== Protein ASG7 (ASG7) in Saccharomyces cerevisiae ==

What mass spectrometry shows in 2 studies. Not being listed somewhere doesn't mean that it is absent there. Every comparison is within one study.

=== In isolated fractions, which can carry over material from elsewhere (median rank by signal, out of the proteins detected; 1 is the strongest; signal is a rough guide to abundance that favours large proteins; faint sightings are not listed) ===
cultured cells, chromatin	no. 740 of 4000 (1 study)

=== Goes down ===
Zeocin vs untreated, in wild-type cells, in whole-cell extract of alpha-factor G1-arrested Saccharomyces cerevisiae cells: 1.4-fold (n=3)
Zeocin vs untreated, in arp8 deletion cells, in whole-cell extract of alpha-factor G1-arrested Saccharomyces cerevisiae cells: 1.6-fold (n=3)

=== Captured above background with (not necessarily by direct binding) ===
Phb2-FLAG pull-down vs untagged wild-type control, LDS elution, in anti-FLAG pull-downs from lysed mitochondria of Saccharomyces cerevisiae: quantified only in Phb2-FLAG (n=3)